# PGM2, Phosphoglucomutase 2, Canis lupus

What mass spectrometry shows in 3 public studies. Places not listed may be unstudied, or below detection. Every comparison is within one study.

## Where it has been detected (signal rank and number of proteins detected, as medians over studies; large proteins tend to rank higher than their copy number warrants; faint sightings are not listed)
  endothelial colony-forming cells | #340 of 7200 (1 study)
  mammary tumor | #230 of 2000 (1 study)

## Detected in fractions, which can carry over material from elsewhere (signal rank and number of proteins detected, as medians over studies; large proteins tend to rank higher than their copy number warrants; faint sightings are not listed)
  jejunum, mucus | #380 of 3500 (1 study)
  duodenum, mucus | #400 of 3300 (1 study)
  cecum, mucus | #450 of 2700 (1 study)
  ileum, mucus | #560 of 3100 (1 study)
  proximal colon, mucus | #580 of 3200 (1 study)
  distal colon, mucus | #620 of 3600 (1 study)